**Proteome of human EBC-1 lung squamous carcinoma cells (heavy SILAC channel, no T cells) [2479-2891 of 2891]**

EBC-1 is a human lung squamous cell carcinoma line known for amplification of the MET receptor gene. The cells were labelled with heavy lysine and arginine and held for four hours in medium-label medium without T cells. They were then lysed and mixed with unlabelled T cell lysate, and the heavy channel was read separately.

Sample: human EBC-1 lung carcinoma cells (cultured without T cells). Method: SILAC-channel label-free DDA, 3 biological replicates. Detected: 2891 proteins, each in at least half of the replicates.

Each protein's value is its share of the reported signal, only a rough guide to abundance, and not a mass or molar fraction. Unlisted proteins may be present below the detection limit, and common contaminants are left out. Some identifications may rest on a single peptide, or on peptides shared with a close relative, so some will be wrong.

2479. NAF1 H/ACA ribonucleoprotein complex non-core subunit NAF1 | 6.7 ppm
2480. BAG4 BAG family molecular chaperone regulator 4 | 6.7 ppm
2481. PIP4K2C Phosphatidylinositol 5-phosphate 4-kinase type-2 gamma | 6.6 ppm
2482. CDC42SE2 CDC42 small effector protein 2 | 6.6 ppm
2483. UQCC4 Ubiquinol-cytochrome c reductase complex assembly factor 4 | 6.6 ppm
2484. COMMD8 COMM domain-containing protein 8 | 6.6 ppm
2485. CHAF1A Chromatin assembly factor 1 subunit A | 6.5 ppm
2486. LRRC20 Leucine-rich repeat-containing protein 20 | 6.5 ppm
2487. SLC39A7 Zinc transporter SLC39A7 | 6.5 ppm
2488. CEBPB CCAAT/enhancer-binding protein beta | 6.5 ppm
2489. CEP170 Centrosomal protein of 170 kDa | 6.5 ppm
2490. CHCHD1 Small ribosomal subunit protein mS37 | 6.5 ppm
2491. CLPTM1 Putative lipid scramblase CLPTM1 | 6.5 ppm
2492. EXOSC9 Exosome complex component RRP45 | 6.5 ppm
2493. TCN1 Transcobalamin-1 | 6.5 ppm
2494. ATP6V0D1 V-type proton ATPase subunit d 1 | 6.4 ppm
2495. LAMTOR2 Ragulator complex protein LAMTOR2 | 6.4 ppm
2496. PPP1R11 E3 ubiquitin-protein ligase PPP1R11 | 6.4 ppm
2497. NDUFA10 NADH dehydrogenase [ubiquinone] 1 alpha subcomplex subunit 10, mitochondrial | 6.4 ppm
2498. FRMD5 FERM domain-containing protein 5 | 6.4 ppm
2499. QRICH1 Transcriptional regulator QRICH1 | 6.3 ppm
2500. EIF2AK2 Interferon-induced, double-stranded RNA-activated protein kinase | 6.3 ppm
2501. SPOUT1 28S rRNA (uridine-N(3))-methyltransferase | 6.3 ppm
2502. RAB5B Ras-related protein Rab-5B | 6.3 ppm
2503. MRPS26 Small ribosomal subunit protein mS26 | 6.3 ppm
2504. RBFOX2/RBFOX1/RBFOX3 RNA binding protein fox-1 homolog 2 | 6.3 ppm
2505. MVK Mevalonate kinase | 6.3 ppm
2506. HOOK3 Protein Hook homolog 3 | 6.3 ppm
2507. CAAP1 Caspase activity and apoptosis inhibitor 1 | 6.2 ppm
2508. DDA1 DET1- and DDB1-associated protein 1 | 6.2 ppm
2509. P4HTM Transmembrane prolyl 4-hydroxylase | 6.2 ppm
2510. TFCP2 Alpha-globin transcription factor CP2 | 6.1 ppm
2511. BCL7B B-cell CLL/lymphoma 7 protein family member B | 6.1 ppm
2512. PPP1CC Serine/threonine-protein phosphatase PP1-gamma catalytic subunit | 6.1 ppm
2513. NUDT2 Bis(5'-nucleosyl)-tetraphosphatase [asymmetrical] | 6.1 ppm
2514. BLOC1S4 Biogenesis of lysosome-related organelles complex 1 subunit 4 | 6.1 ppm
2515. EHBP1L1 EH domain-binding protein 1-like protein 1 | 6.1 ppm
2516. ROMO1 Reactive oxygen species modulator 1 | 6.1 ppm
2517. SLC39A10 Zinc transporter ZIP10 | 6.1 ppm
2518. HAT1 Histone acetyltransferase type B catalytic subunit | 6.1 ppm
2519. GMEB1 Glucocorticoid modulatory element-binding protein 1 | 6 ppm
2520. COMMD6 COMM domain-containing protein 6 | 6 ppm
2521. SRA1 Steroid receptor RNA activator 1 | 6 ppm
2522. TSNAX Translin-associated protein X | 6 ppm
2523. MRPS14 Small ribosomal subunit protein uS14m | 6 ppm
2524. TFPI Tissue factor pathway inhibitor | 6 ppm
2525. BABAM1 BRISC and BRCA1-A complex member 1 | 5.9 ppm
2526. IDH3G Isocitrate dehydrogenase [NAD] subunit gamma, mitochondrial | 5.9 ppm
2527. FOSL2 Fos-related antigen 2 | 5.9 ppm
2528. TSEN15 tRNA-splicing endonuclease subunit Sen15 | 5.9 ppm
2529. UQCC3 Ubiquinol-cytochrome-c reductase complex assembly factor 3 | 5.8 ppm
2530. PRRC2C Protein PRRC2C | 5.8 ppm
2531. RO60 RNA-binding protein RO60 | 5.8 ppm
2532. HDHD3 Haloacid dehalogenase-like hydrolase domain-containing protein 3 | 5.8 ppm
2533. ERVK3-1 Endogenous retrovirus group K3 member 1 | 5.8 ppm
2534. MTO1 5-taurinomethyluridine-[tRNA] synthase subunit MTO1, mitochondrial | 5.8 ppm
2535. TP53I3 Quinone oxidoreductase PIG3 | 5.7 ppm
2536. NFYB Nuclear transcription factor Y subunit beta | 5.7 ppm
2537. TAF6 Transcription initiation factor TFIID subunit 6 | 5.7 ppm
2538. MEAF6 Chromatin modification-related protein MEAF6 | 5.7 ppm
2539. PRRC2A Protein PRRC2A | 5.7 ppm
2540. NUP107 Nuclear pore complex protein Nup107 | 5.7 ppm
2541. TCEAL4 Transcription elongation factor A protein-like 4 | 5.7 ppm
2542. EAPP E2F-associated phosphoprotein | 5.6 ppm
2543. CLCC1 Chloride channel CLIC-like protein 1 | 5.6 ppm
2544. TIMM21 Mitochondrial import inner membrane translocase subunit Tim21 | 5.6 ppm
2545. SEPTIN10 Septin-10 | 5.6 ppm
2546. ATXN2 Ataxin-2 | 5.5 ppm
2547. VMA21 Vacuolar ATPase assembly integral membrane protein VMA21 | 5.5 ppm
2548. FBLL1 RNA 2'-O-methyltransferase FBLL1 | 5.5 ppm
2549. HSD17B7 3-keto-steroid reductase/17-beta-hydroxysteroid dehydrogenase 7 | 5.5 ppm
2550. ATXN10 Ataxin-10 | 5.5 ppm
2551. HTRA2 Serine protease HTRA2, mitochondrial | 5.5 ppm
2552. MEA1 Male-enhanced antigen 1 | 5.4 ppm
2553. HMGN4 High mobility group nucleosome-binding domain-containing protein 4 | 5.4 ppm
2554. SAMM50 Sorting and assembly machinery component 50 homolog | 5.4 ppm
2555. IFT20 Intraflagellar transport protein 20 homolog | 5.4 ppm
2556. RPL21 Large ribosomal subunit protein eL21 | 5.4 ppm
2557. GNPDA1 Glucosamine-6-phosphate deaminase 1 | 5.3 ppm
2558. ZNG1E/ZNG1C/ZNG1F/… Zinc-regulated GTPase metalloprotein activator 1E | 5.3 ppm
2559. IPO4 Importin-4 | 5.3 ppm
2560. TMEM258 Dolichyl-diphosphooligosaccharide--protein glycosyltransferase subunit TMEM258 | 5.3 ppm
2561. FARSB Phenylalanine--tRNA ligase beta subunit | 5.2 ppm
2562. GEMIN7 Gem-associated protein 7 | 5.2 ppm
2563. IQGAP2 Ras GTPase-activating-like protein IQGAP2 | 5.2 ppm
2564. PLD3 5'-3' exonuclease PLD3 | 5.2 ppm
2565. ZMYM3 Zinc finger MYM-type protein 3 | 5.2 ppm
2566. MOCS2 Molybdopterin synthase catalytic subunit | 5.2 ppm
2567. ZNF787 Zinc finger protein 787 | 5.2 ppm
2568. RELCH RAB11-binding protein RELCH | 5.2 ppm
2569. GOPC Golgi-associated PDZ and coiled-coil motif-containing protein | 5.2 ppm
2570. BIN3 Bridging integrator 3 | 5.2 ppm
2571. DCAF16 DDB1- and CUL4-associated factor 16 | 5.2 ppm
2572. BICD1 Protein bicaudal D homolog 1 | 5.1 ppm
2573. NOL11 Nucleolar protein 11 | 5.1 ppm
2574. RRP36 Ribosomal RNA processing protein 36 homolog | 5.1 ppm
2575. SRM Spermidine synthase | 5.1 ppm
2576. MSRA Mitochondrial peptide methionine sulfoxide reductase | 5.1 ppm
2577. NSRP1 Nuclear speckle splicing regulatory protein 1 | 5.1 ppm
2578. STRN Striatin | 5.1 ppm
2579. XRCC4 DNA repair protein XRCC4 | 5.1 ppm
2580. WDR75 WD repeat-containing protein 75 | 5 ppm
2581. VMA12 Vacuolar ATPase assembly protein VMA12 | 5 ppm
2582. RRP1 Ribosomal RNA processing protein 1 homolog A | 5 ppm
2583. NDUFAF5 Arginine-hydroxylase NDUFAF5, mitochondrial | 5 ppm
2584. ZGPAT Zinc finger CCCH-type with G patch domain-containing protein | 5 ppm
2585. VAC14 Protein VAC14 homolog | 5 ppm
2586. PPP1R8 Nuclear inhibitor of protein phosphatase 1 | 4.9 ppm
2587. UBTD1 Ubiquitin domain-containing protein 1 | 4.9 ppm
2588. CRLF3 Cytokine receptor-like factor 3 | 4.9 ppm
2589. SYMPK Symplekin | 4.9 ppm
2590. CIAO2A Cytosolic iron-sulfur assembly component 2A | 4.9 ppm
2591. OXSR1 Serine/threonine-protein kinase OSR1 | 4.9 ppm
2592. NFATC2IP NFATC2-interacting protein | 4.9 ppm
2593. NRBP1 Nuclear receptor-binding protein | 4.9 ppm
2594. LSM14A Protein LSM14 homolog A | 4.9 ppm
2595. PPCDC Phosphopantothenoylcysteine decarboxylase | 4.9 ppm
2596. GSKIP GSK3B-interacting protein | 4.9 ppm
2597. BLOC1S6 Biogenesis of lysosome-related organelles complex 1 subunit 6 | 4.8 ppm
2598. AP2A2 AP-2 complex subunit alpha-2 | 4.8 ppm
2599. CRELD1 Protein disulfide isomerase CRELD1 | 4.8 ppm
2600. DDX47 Probable ATP-dependent RNA helicase DDX47 | 4.8 ppm
2601. PSMB8 Proteasome subunit beta type-8 | 4.8 ppm
2602. RPS6KA3 Ribosomal protein S6 kinase alpha-3 | 4.7 ppm
2603. PPP1R12C Protein phosphatase 1 regulatory subunit 12C | 4.7 ppm
2604. PYCR3 Pyrroline-5-carboxylate reductase 3 | 4.7 ppm
2605. YIPF6 Protein YIPF6 | 4.7 ppm
2606. TIMM50 Mitochondrial import inner membrane translocase subunit TIM50 | 4.7 ppm
2607. SUPT7L STAGA complex 65 subunit gamma | 4.7 ppm
2608. TOMM7 Mitochondrial import receptor subunit TOM7 homolog | 4.7 ppm
2609. ENDOD1 Endonuclease domain-containing 1 protein | 4.7 ppm
2610. CNOT7 CCR4-NOT transcription complex subunit 7 | 4.7 ppm
2611. UBE2T Ubiquitin-conjugating enzyme E2 T | 4.7 ppm
2612. IPO9 Importin-9 | 4.7 ppm
2613. GPALPP1 GPALPP motifs-containing protein 1 | 4.7 ppm
2614. DIS3 Exosome complex exonuclease RRP44 | 4.7 ppm
2615. GIPC1 PDZ domain-containing protein GIPC1 | 4.6 ppm
2616. HMGCL Hydroxymethylglutaryl-CoA lyase, mitochondrial | 4.6 ppm
2617. PPIG Peptidyl-prolyl cis-trans isomerase G | 4.6 ppm
2618. HSPBP1 Hsp70-binding protein 1 | 4.6 ppm
2619. GEMIN6 Gem-associated protein 6 | 4.6 ppm
2620. KXD1 KxDL motif-containing protein 1 | 4.6 ppm
2621. MICOS13 MICOS complex subunit MIC13 | 4.6 ppm
2622. PPP1R16A Protein phosphatase 1 regulatory subunit 16A | 4.6 ppm
2623. PGM2 Phosphopentomutase | 4.6 ppm
2624. ULBP2/RAET1L/RAET1G UL16-binding protein 2 | 4.6 ppm
2625. RPS19BP1 Active regulator of SIRT1 | 4.6 ppm
2626. SAP30 Histone deacetylase complex subunit SAP30 | 4.6 ppm
2627. NAA50 N-alpha-acetyltransferase 50 | 4.6 ppm
2628. MRPS28 Small ribosomal subunit protein bS1m | 4.6 ppm
2629. OPTN Optineurin | 4.6 ppm
2630. UBE2O (E3-independent) E2 ubiquitin-conjugating enzyme | 4.5 ppm
2631. DNTTIP1 Deoxynucleotidyltransferase terminal-interacting protein 1 | 4.5 ppm
2632. ALPG/ALPP Alkaline phosphatase, germ cell type | 4.5 ppm
2633. NUP160 Nuclear pore complex protein Nup160 | 4.5 ppm
2634. RTF1 RNA polymerase-associated protein RTF1 homolog | 4.5 ppm
2635. TTLL12 Tubulin--tyrosine ligase-like protein 12 | 4.5 ppm
2636. GTF3C6 General transcription factor 3C polypeptide 6 | 4.5 ppm
2637. PARN Poly(A)-specific ribonuclease PARN | 4.5 ppm
2638. MLF2 Myeloid leukemia factor 2 | 4.5 ppm
2639. STT3B Dolichyl-diphosphooligosaccharide--protein glycosyltransferase subunit STT3B | 4.5 ppm
2640. TFDP1 Transcription factor Dp-1 | 4.5 ppm
2641. DNAJC19 Mitochondrial import inner membrane translocase subunit TIM14 | 4.4 ppm
2642. SLBP Histone RNA hairpin-binding protein | 4.4 ppm
2643. LRP8 Low-density lipoprotein receptor-related protein 8 | 4.4 ppm
2644. SUCLA2 Succinate--CoA ligase [ADP-forming] subunit beta, mitochondrial | 4.4 ppm
2645. PPTC7 Protein phosphatase PTC7 homolog | 4.4 ppm
2646. HRAS GTPase HRas | 4.4 ppm
2647. RABIF Guanine nucleotide exchange factor MSS4 | 4.4 ppm
2648. SEC61A1 Protein transport protein Sec61 subunit alpha isoform 1 | 4.4 ppm
2649. ITFG1 T-cell immunomodulatory protein | 4.3 ppm
2650. UBAP1 Ubiquitin-associated protein 1 | 4.3 ppm
2651. AP2M1 AP-2 complex subunit mu | 4.3 ppm
2652. MCTS1 Malignant T-cell-amplified sequence 1 | 4.3 ppm
2653. VAMP7 Vesicle-associated membrane protein 7 | 4.3 ppm
2654. LRBA Lipopolysaccharide-responsive and beige-like anchor protein | 4.3 ppm
2655. TMEM63B Mechanosensitive cation channel TMEM63B | 4.3 ppm
2656. RSU1 Ras suppressor protein 1 | 4.3 ppm
2657. ETS1 Protein C-ets-1 | 4.3 ppm
2658. AKAP9 A-kinase anchor protein 9 | 4.2 ppm
2659. PTPA Serine/threonine-protein phosphatase 2A activator | 4.2 ppm
2660. MIS12 Protein MIS12 homolog | 4.2 ppm
2661. NDUFV3 NADH dehydrogenase [ubiquinone] flavoprotein 3, mitochondrial | 4.2 ppm
2662. CD320 CD320 antigen | 4.2 ppm
2663. AFDN Afadin | 4.2 ppm
2664. UIMC1 BRCA1-A complex subunit RAP80 | 4.1 ppm
2665. GPATCH11 G patch domain-containing protein 11 | 4.1 ppm
2666. ACTR5 Actin-related protein 5 | 4.1 ppm
2667. KRI1 Protein KRI1 homolog | 4.1 ppm
2668. GOLGA7 Golgin subfamily A member 7 | 4.1 ppm
2669. ANGPTL4 Angiopoietin-related protein 4 | 4.1 ppm
2670. GBA1 Lysosomal acid glucosylceramidase | 4.1 ppm
2671. GMEB2 Glucocorticoid modulatory element-binding protein 2 | 4 ppm
2672. ARL1 ADP-ribosylation factor-like protein 1 | 4 ppm
2673. ACOT7 Cytosolic acyl coenzyme A thioester hydrolase | 4 ppm
2674. ETFRF1 Electron transfer flavoprotein regulatory factor 1 | 4 ppm
2675. MCU Calcium uniporter protein, mitochondrial | 4 ppm
2676. MRPS18A Large ribosomal subunit protein mL66 | 4 ppm
2677. UXS1 UDP-glucuronic acid decarboxylase 1 | 4 ppm
2678. MRPL18 Large ribosomal subunit protein uL18m | 4 ppm
2679. NDE1 Nuclear distribution protein nudE homolog 1 | 4 ppm
2680. COL13A1 Collagen alpha-1(XIII) chain | 3.9 ppm
2681. GALNS N-acetylgalactosamine-6-sulfatase | 3.9 ppm
2682. TM9SF4 Transmembrane 9 superfamily member 4 | 3.9 ppm
2683. ING2 Inhibitor of growth protein 2 | 3.9 ppm
2684. ADGRG1 Adhesion G-protein coupled receptor G1 | 3.9 ppm
2685. MGST2 Microsomal glutathione S-transferase 2 | 3.9 ppm
2686. MRPL34 Large ribosomal subunit protein bL34m | 3.9 ppm
2687. NTPCR Cancer-related nucleoside-triphosphatase | 3.9 ppm
2688. MED18 Mediator of RNA polymerase II transcription subunit 18 | 3.8 ppm
2689. ISYNA1 Inositol-3-phosphate synthase 1 | 3.8 ppm
2690. HABP4 Intracellular hyaluronan-binding protein 4 | 3.7 ppm
2691. TADA3 Transcriptional adapter 3 | 3.7 ppm
2692. HEMK2 Methyltransferase HEMK2 | 3.7 ppm
2693. MCEE Methylmalonyl-CoA epimerase, mitochondrial | 3.7 ppm
2694. SNRNP40 U5 small nuclear ribonucleoprotein 40 kDa protein | 3.7 ppm
2695. ESS2 Splicing factor ESS-2 homolog | 3.7 ppm
2696. SLC4A7 Sodium bicarbonate cotransporter 3 | 3.7 ppm
2697. C5orf24 UPF0461 protein C5orf24 | 3.7 ppm
2698. FOXJ3 Forkhead box protein J3 | 3.7 ppm
2699. STAG2 Cohesin subunit SA-2 | 3.6 ppm
2700. MYO18A Unconventional myosin-XVIIIa | 3.6 ppm
2701. CPSF2 Cleavage and polyadenylation specificity factor subunit 2 | 3.6 ppm
2702. CHMP1B Charged multivesicular body protein 1b | 3.6 ppm
2703. SVIL Supervillin | 3.6 ppm
2704. MVD Diphosphomevalonate decarboxylase | 3.6 ppm
2705. THOC6 THO complex subunit 6 | 3.6 ppm
2706. TBL3 Transducin beta-like protein 3 | 3.6 ppm
2707. GET4 Golgi to ER traffic protein 4 homolog | 3.6 ppm
2708. CFAP36 Cilia- and flagella-associated protein 36 | 3.6 ppm
2709. DCUN1D5 DCN1-like protein 5 | 3.5 ppm
2710. ADI1 Acireductone dioxygenase | 3.5 ppm
2711. PPIL4 Peptidyl-prolyl cis-trans isomerase-like 4 | 3.5 ppm
2712. ELOVL5 Very long chain fatty acid elongase 5 | 3.5 ppm
2713. GINS3 DNA replication complex GINS protein PSF3 | 3.5 ppm
2714. NRGN Neurogranin | 3.5 ppm
2715. DESI1 Desumoylating isopeptidase 1 | 3.5 ppm
2716. GOLT1B Vesicle transport protein GOT1B | 3.5 ppm
2717. TNPO3 Transportin-3 | 3.5 ppm
2718. USP15 Ubiquitin carboxyl-terminal hydrolase 15 | 3.5 ppm
2719. BZW2 eIF5-mimic protein 1 | 3.4 ppm
2720. DHCR7 7-dehydrocholesterol reductase | 3.4 ppm
2721. KPNA1 Importin subunit alpha-5 | 3.4 ppm
2722. RAB5A Ras-related protein Rab-5A | 3.4 ppm
2723. BRAT1 Integrator complex assembly factor BRAT1 | 3.4 ppm
2724. GSTZ1 Maleylacetoacetate isomerase | 3.4 ppm
2725. SEH1L Nucleoporin SEH1 | 3.4 ppm
2726. DSCC1 Sister chromatid cohesion protein DCC1 | 3.4 ppm
2727. SCFD1 Sec1 family domain-containing protein 1 | 3.4 ppm
2728. LSG1 Large subunit GTPase 1 homolog | 3.4 ppm
2729. RPP30 Ribonuclease P protein subunit p30 | 3.3 ppm
2730. MRPL10 Large ribosomal subunit protein uL10m | 3.3 ppm
2731. MRPS34 Small ribosomal subunit protein mS34 | 3.3 ppm
2732. SRP72 Signal recognition particle subunit SRP72 | 3.3 ppm
2733. B4GALT3 Beta-1,4-galactosyltransferase 3 | 3.3 ppm
2734. TMEM245 Transmembrane protein 245 | 3.3 ppm
2735. YIPF4 Protein YIPF4 | 3.3 ppm
2736. AP1M2 AP-1 complex subunit mu-2 | 3.3 ppm
2737. PCLAF PCNA-associated factor | 3.2 ppm
2738. FAM234A Protein FAM234A | 3.2 ppm
2739. VPS25 Vacuolar protein-sorting-associated protein 25 | 3.2 ppm
2740. URI1 Unconventional prefoldin RPB5 interactor 1 | 3.2 ppm
2741. ARHGEF7 Rho guanine nucleotide exchange factor 7 | 3.2 ppm
2742. PKIB cAMP-dependent protein kinase inhibitor beta | 3.2 ppm
2743. TLE3 Transducin-like enhancer protein 3 | 3.2 ppm
2744. DHRS7 Dehydrogenase/reductase SDR family member 7 | 3.2 ppm
2745. DYNC1LI1 Cytoplasmic dynein 1 light intermediate chain 1 | 3.2 ppm
2746. STAT3 Signal transducer and activator of transcription 3 | 3.1 ppm
2747. CIC Protein capicua homolog | 3.1 ppm
2748. PHACTR4 Phosphatase and actin regulator 4 | 3.1 ppm
2749. TTYH3 Protein tweety homolog 3 | 3.1 ppm
2750. HACD3 Very-long-chain (3R)-3-hydroxyacyl-CoA dehydratase 3 | 3.1 ppm
2751. EIF2A Eukaryotic translation initiation factor 2A | 3.1 ppm
2752. SPCS3 Signal peptidase complex subunit 3 | 3.1 ppm
2753. WDR18 WD repeat-containing protein 18 | 3 ppm
2754. PRKCI Protein kinase C iota type | 3 ppm
2755. NOL6 Nucleolar protein 6 | 3 ppm
2756. UPRT Uracil phosphoribosyltransferase homolog | 3 ppm
2757. SNX2 Sorting nexin-2 | 2.9 ppm
2758. C17orf75 Protein Njmu-R1 | 2.9 ppm
2759. HEATR3 HEAT repeat-containing protein 3 | 2.9 ppm
2760. STK39 STE20/SPS1-related proline-alanine-rich protein kinase | 2.9 ppm
2761. BLMH Bleomycin hydrolase | 2.9 ppm
2762. GIT2 ARF GTPase-activating protein GIT2 | 2.9 ppm
2763. FUT8 Alpha-(1,6)-fucosyltransferase | 2.9 ppm
2764. RAB43 Ras-related protein Rab-43 | 2.9 ppm
2765. PARD6B Partitioning defective 6 homolog beta | 2.9 ppm
2766. FMNL1 Formin-like protein 1 | 2.8 ppm
2767. CLIP2 CAP-Gly domain-containing linker protein 2 | 2.8 ppm
2768. GPATCH1 G patch domain-containing protein 1 | 2.8 ppm
2769. MCCC1 Methylcrotonoyl-CoA carboxylase subunit alpha, mitochondrial | 2.8 ppm
2770. INTS13 Integrator complex subunit 13 | 2.8 ppm
2771. EIF2B2 Translation initiation factor eIF2B subunit beta | 2.8 ppm
2772. SYNE2 Nesprin-2 | 2.8 ppm
2773. DNAJC17 DnaJ homolog subfamily C member 17 | 2.8 ppm
2774. TNPO2 Transportin-2 | 2.7 ppm
2775. RETREG3 Reticulophagy regulator 3 | 2.7 ppm
2776. TIPRL TIP41-like protein | 2.7 ppm
2777. SMDT1 Essential MCU regulator, mitochondrial | 2.7 ppm
2778. ENTR1 Endosome-associated-trafficking regulator 1 | 2.7 ppm
2779. UPF3B Regulator of nonsense transcripts 3B | 2.6 ppm
2780. SIN3A Paired amphipathic helix protein Sin3a | 2.6 ppm
2781. FRMD8 FERM domain-containing protein 8 | 2.6 ppm
2782. HERPUD2 Homocysteine-responsive endoplasmic reticulum-resident ubiquitin-like domain member 2 protein | 2.6 ppm
2783. TAF7 Transcription initiation factor TFIID subunit 7 | 2.6 ppm
2784. TKFC Triokinase/FMN cyclase | 2.6 ppm
2785. CDK6 Cyclin-dependent kinase 6 | 2.6 ppm
2786. NRDC Nardilysin | 2.6 ppm
2787. TXLNG Gamma-taxilin | 2.6 ppm
2788. RNF40 E3 ubiquitin-protein ligase BRE1B | 2.6 ppm
2789. ORC2 Origin recognition complex subunit 2 | 2.5 ppm
2790. MAP4K4 Mitogen-activated protein kinase kinase kinase kinase 4 | 2.5 ppm
2791. SPIN1 Spindlin-1 | 2.5 ppm
2792. JAG1 Protein jagged-1 | 2.5 ppm
2793. MRPS33 Small ribosomal subunit protein mS33 | 2.5 ppm
2794. DDX23 Probable ATP-dependent RNA helicase DDX23 | 2.5 ppm
2795. HBS1L HBS1-like protein | 2.5 ppm
2796. RACGAP1 Rac GTPase-activating protein 1 | 2.4 ppm
2797. TIGAR Fructose-2,6-bisphosphatase TIGAR | 2.4 ppm
2798. RCOR1 REST corepressor 1 | 2.4 ppm
2799. PDCD11 Protein RRP5 homolog | 2.4 ppm
2800. PRCP Lysosomal Pro-X carboxypeptidase | 2.3 ppm
2801. DCK Deoxycytidine kinase | 2.3 ppm
2802. A0A096LPI6 | 2.3 ppm
2803. ZW10 Centromere/kinetochore protein zw10 homolog | 2.3 ppm
2804. ZMPSTE24 CAAX prenyl protease 1 homolog | 2.3 ppm
2805. PTCD3 Small ribosomal subunit protein mS39 | 2.2 ppm
2806. CPSF1 Cleavage and polyadenylation specificity factor subunit 1 | 2.2 ppm
2807. UBA6 Ubiquitin-like modifier-activating enzyme 6 | 2.2 ppm
2808. HS1BP3 HCLS1-binding protein 3 | 2.2 ppm
2809. NMI N-myc-interactor | 2.2 ppm
2810. TOR1B Torsin-1B | 2.2 ppm
2811. NUBPL Iron-sulfur cluster transfer protein NUBPL | 2.2 ppm
2812. CNOT9 CCR4-NOT transcription complex subunit 9 | 2.2 ppm
2813. NUDT15 Nucleotide triphosphate diphosphatase NUDT15 | 2.2 ppm
2814. PGM3 Phosphoacetylglucosamine mutase | 2.2 ppm
2815. KIAA1191 Putative monooxygenase p33MONOX | 2.2 ppm
2816. ZBTB7A Zinc finger and BTB domain-containing protein 7A | 2.2 ppm
2817. FBXL15 F-box/LRR-repeat protein 15 | 2.2 ppm
2818. NAGPA N-acetylglucosamine-1-phosphodiester alpha-N-acetylglucosaminidase | 2.2 ppm
2819. SERPINE2 Glia-derived nexin | 2.1 ppm
2820. NIPSNAP3A Protein NipSnap homolog 3A | 2.1 ppm
2821. EPS8L1 Epidermal growth factor receptor kinase substrate 8-like protein 1 | 2.1 ppm
2822. NPEPL1 Probable aminopeptidase NPEPL1 | 2.1 ppm
2823. C8orf82 UPF0598 protein C8orf82 | 2.1 ppm
2824. VTA1 Vacuolar protein sorting-associated protein VTA1 homolog | 2.1 ppm
2825. MAFG/MAFK Transcription factor MafG | 2.1 ppm
2826. OSTM1 Osteopetrosis-associated transmembrane protein 1 | 2.1 ppm
2827. SRGAP2 SLIT-ROBO Rho GTPase-activating protein 2 | 2 ppm
2828. XPOT Exportin-T | 2 ppm
2829. EIF4G3 Eukaryotic translation initiation factor 4 gamma 3 | 1.9 ppm
2830. TBC1D5 TBC1 domain family member 5 | 1.9 ppm
2831. ZC3H11A Zinc finger CCCH domain-containing protein 11A | 1.9 ppm
2832. SMCHD1 Structural maintenance of chromosomes flexible hinge domain-containing protein 1 | 1.9 ppm
2833. ILVBL 2-hydroxyacyl-CoA lyase 2 | 1.9 ppm
2834. SUN2 SUN domain-containing protein 2 | 1.9 ppm
2835. BOLA1 BolA-like protein 1 | 1.9 ppm
2836. PICALM Phosphatidylinositol-binding clathrin assembly protein | 1.9 ppm
2837. CENPH Centromere protein H | 1.9 ppm
2838. USE1 Vesicle transport protein USE1 | 1.8 ppm
2839. ADAM9 Disintegrin and metalloproteinase domain-containing protein 9 | 1.8 ppm
2840. TMCC1 Transmembrane and coiled-coil domains protein 1 | 1.8 ppm
2841. TSR2 Pre-rRNA-processing protein TSR2 homolog | 1.8 ppm
2842. R3HDM2 R3H domain-containing protein 2 | 1.8 ppm
2843. UBL7 Ubiquitin-like protein 7 | 1.8 ppm
2844. UAP1 UDP-N-acetylhexosamine pyrophosphorylase | 1.8 ppm
2845. TRMT6 tRNA (adenine(58)-N(1))-methyltransferase non-catalytic subunit TRM6 | 1.8 ppm
2846. GFUS GDP-L-fucose synthase | 1.8 ppm
2847. CENPK Centromere protein K | 1.8 ppm
2848. PTPN12 Tyrosine-protein phosphatase non-receptor type 12 | 1.8 ppm
2849. ARHGAP17 Rho GTPase-activating protein 17 | 1.7 ppm
2850. ATXN1 Ataxin-1 | 1.7 ppm
2851. STX18 Syntaxin-18 | 1.7 ppm
2852. CACUL1 CDK2-associated and cullin domain-containing protein 1 | 1.7 ppm
2853. YAF2 YY1-associated factor 2 | 1.7 ppm
2854. PIGS GPI-anchor transamidase component PIGS | 1.6 ppm
2855. MAPK14 Mitogen-activated protein kinase 14 | 1.6 ppm
2856. POMK Protein O-mannose kinase | 1.6 ppm
2857. TMEM14C Transmembrane protein 14C | 1.6 ppm
2858. MSH6 DNA mismatch repair protein Msh6 | 1.6 ppm
2859. CENPX Centromere protein X | 1.6 ppm
2860. DAP3 Small ribosomal subunit protein mS29 | 1.6 ppm
2861. WBP2 WW domain-binding protein 2 | 1.6 ppm
2862. DCP1A mRNA-decapping enzyme 1A | 1.5 ppm
2863. TBC1D4 TBC1 domain family member 4 | 1.5 ppm
2864. RAP2C Ras-related protein Rap-2c | 1.5 ppm
2865. LMCD1 LIM and cysteine-rich domains protein 1 | 1.5 ppm
2866. ARMC6 Armadillo repeat-containing protein 6 | 1.5 ppm
2867. CDKAL1 Threonylcarbamoyladenosine tRNA methylthiotransferase | 1.5 ppm
2868. AASDHPPT L-aminoadipate-semialdehyde dehydrogenase-phosphopantetheinyl transferase | 1.5 ppm
2869. MRPS30 Large ribosomal subunit protein mL65 | 1.4 ppm
2870. UBE2J1 Ubiquitin-conjugating enzyme E2 J1 | 1.4 ppm
2871. GYS1 Glycogen [starch] synthase, muscle | 1.3 ppm
2872. EHMT2 Histone-lysine N-methyltransferase EHMT2 | 1.3 ppm
2873. VKORC1L1 Vitamin K epoxide reductase complex subunit 1-like protein 1 | 1.2 ppm
2874. UBR5 E3 ubiquitin-protein ligase UBR5 | 1.2 ppm
2875. ADGRL2 Adhesion G protein-coupled receptor L2 | 1.2 ppm
2876. FAM234B Protein FAM234B | 1.1 ppm
2877. RAP2A Ras-related protein Rap-2a | 1.1 ppm
2878. AXL Tyrosine-protein kinase receptor UFO | 1 ppm
2879. ARFGEF1 Brefeldin A-inhibited guanine nucleotide-exchange protein 1 | 1 ppm
2880. AP3B1 AP-3 complex subunit beta-1 | 1 ppm
2881. NHLRC2 NHL repeat-containing protein 2 | 1 ppm
2882. COG5 Conserved oligomeric Golgi complex subunit 5 | 0.89 ppm
2883. MTSS2 Protein MTSS 2 | 0.88 ppm
2884. SCCPDH Saccharopine dehydrogenase-like oxidoreductase | 0.77 ppm
2885. DHX38 Pre-mRNA-splicing factor ATP-dependent RNA helicase PRP16 | 0.77 ppm
2886. NFKBIA NF-kappa-B inhibitor alpha | 0.75 ppm
2887. GAK Cyclin-G-associated kinase | 0.72 ppm
2888. RNF5 E3 ubiquitin-protein ligase RNF5 | 0.71 ppm
2889. SHANK2 SH3 and multiple ankyrin repeat domains protein 2 | 0.51 ppm
2890. MSH3 DNA mismatch repair protein Msh3 | 0.5 ppm
2891. RTCA RNA 3'-terminal phosphate cyclase | 0.46 ppm